Ferrochelatase, mitochondrial (ROHU_022128) in Labeo rohita

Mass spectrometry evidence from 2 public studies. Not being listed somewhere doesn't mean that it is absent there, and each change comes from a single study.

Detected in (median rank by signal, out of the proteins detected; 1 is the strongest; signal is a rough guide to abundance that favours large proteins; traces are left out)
intestine: #440 of 2000 (1 study)
kidney: #400 of 820 (1 study)
kidney (Labeo rohita with Edwardsiella tarda): #440 of 660 (1 study)